== ECF RNA polymerase sigma-E factor (rpoE), Escherichia coli [P0AGB6] ==

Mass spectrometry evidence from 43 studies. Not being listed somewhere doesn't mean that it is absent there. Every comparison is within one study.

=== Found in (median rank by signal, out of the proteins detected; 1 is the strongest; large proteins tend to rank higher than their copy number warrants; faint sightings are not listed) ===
- cultured cells (Escherichia coli with Escherichia virus T7) — #1100 of 2700 (1 study)
- cultured cells (Escherichia coli with Escherichia phage hildybeyeler) — #1100 of 2400 (1 study)
- biofilm — #1200 of 2400 (1 study)
- cultured cells — #1200 of 2100 (33 studies, middle half 960 to 1300)

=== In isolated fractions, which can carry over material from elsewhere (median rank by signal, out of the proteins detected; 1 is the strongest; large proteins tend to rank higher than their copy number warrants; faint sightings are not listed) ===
- cultured cells, membrane vesicles, gradient fraction 5 — #320 of 2000 (1 study)
- cultured cells, membranes — #330 of 2000 (1 study)
- cultured cells, insoluble fraction — #400 of 2000 (2 studies, 310 to 500)
- cultured cells, membrane vesicles, gradient fraction 6 — #420 of 2000 (1 study)
- cultured cells, membrane vesicles, gradient fraction 4 — #440 of 2000 (1 study)
- cultured cells, membrane vesicles, gradient fraction 7 — #500 of 2000 (1 study)

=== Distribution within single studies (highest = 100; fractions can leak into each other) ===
- fractions of cultured cells: Tris/Triton X-100-soluble fraction 100

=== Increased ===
- periplasmic hGH production (DsbA signal peptide) vs empty vector — Escherichia coli W3110 Δrha cells carrying a rhamnose-inducible expression vector, grown in LB — 1.7× (n=3)
- Resc4 expression vs natural metC expression — soluble fraction of E. coli delta metC cells grown in minimal medium to stationary phase — 1.9× (n=3)
- EPEC-1 TirAA infection (2 h) vs uninfected — human SNU-C5 colorectal cancer cells — 8.1× (n=2)

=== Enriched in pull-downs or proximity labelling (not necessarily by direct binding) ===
- RpoB-SPA pull-down vs untagged K12 mock pull-down — anti-FLAG pull-downs from Escherichia coli K12 lysate with TEV elution — 400× (n=3, technical repeats)
- DXPS-ABP 1 adduct pull-down vs biotin control — pull-downs from Escherichia coli MG1655 lysate with immobilized DXPS-ABP 1 adducts — 3.4× (n=3, technical repeats)

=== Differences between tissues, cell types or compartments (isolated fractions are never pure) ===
- Tris/Triton X-100-soluble fraction vs Tris-soluble fraction — Escherichia coli K-12 MG1655 cells grown in LB to early stationary phase — quantified only in Triton-soluble (n=3)